Schizosaccharomyces pombe SPAC683.02c Uncharacterized protein C683.02c

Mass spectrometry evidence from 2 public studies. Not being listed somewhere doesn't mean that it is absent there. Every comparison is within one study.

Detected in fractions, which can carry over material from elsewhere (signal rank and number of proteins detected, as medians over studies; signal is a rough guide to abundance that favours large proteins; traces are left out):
- cultured cells, culture medium; rank 620 of 2800 (1 study)

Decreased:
- phosphate-free medium for 4 h vs before starvation [Schizosaccharomyces pombe whole-cell lysates]: 1.9-fold
- phosphate-free medium for 8 h vs before starvation [Schizosaccharomyces pombe whole-cell lysates]: 2.9-fold
- phosphate-free medium for 12 h vs before starvation [Schizosaccharomyces pombe whole-cell lysates]: 3.8-fold
- phosphate-free medium for 24 h vs before starvation [Schizosaccharomyces pombe whole-cell lysates]: 4-fold
- phosphate starvation for 12 h vs phosphate-replete medium [culture medium of Schizosaccharomyces pombe cells grown in defined synthetic medium for 12 h]: 4.3-fold (n=3)